# Saccharomyces cerevisiae UBP12, Ubiquitin carboxyl-terminal hydrolase 12

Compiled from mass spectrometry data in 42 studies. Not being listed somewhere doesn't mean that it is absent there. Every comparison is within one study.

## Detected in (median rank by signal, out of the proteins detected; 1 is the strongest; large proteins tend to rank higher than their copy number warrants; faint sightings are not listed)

colonies [#1200 of 2500 (1 study)]
cultured cells [#2000 of 3700 (34 studies, middle half 1500 to 2500)]

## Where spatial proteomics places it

cytosol [yeast cells]
nucleus [yeast cells]

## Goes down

Saccharomyces cerevisiae chemostat cultures at dilution rate 0.2 per hour; nitrogen limitation (C/N 30) vs carbon limitation: 1.5× (n=2)
Saccharomyces cerevisiae chemostat cultures at dilution rate 0.2 per hour; nitrogen limitation (C/N 50) vs carbon limitation: 1.7× (n=2)
Saccharomyces cerevisiae chemostat cultures at dilution rate 0.2 per hour; nitrogen limitation (C/N 115) vs carbon limitation: 2.1× (n=2)
haploid Saccharomyces cerevisiae cells grown in SCD medium; prior heat shock vs no heat shock, 1 h glucose starvation: 1.8× (n=4)

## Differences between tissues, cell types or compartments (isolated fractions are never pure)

Saccharomyces cerevisiae cells expressing Rtn1 bait grown in SCD complete medium; Rtn1-isolated ER membranes vs whole cell lysate: 1.7× lower (n=3)

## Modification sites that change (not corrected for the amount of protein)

S1179 phosphorylation (P39538): Saccharomyces cerevisiae BY4741 cells; starvation vs exponential growth: quantified only in Exponential (n=2)
S12 phosphorylation (P39538): Saccharomyces cerevisiae wild-type cells grown in synthetic dextrose complete medium; nitrogen starvation vs exponential growth, wild type: 2× lower (n=6)
S840 phosphorylation (P39538): Saccharomyces cerevisiae cells grown in SD medium; 8 days of starvation vs exponential growth, both untreated: 4.3× higher (n=3)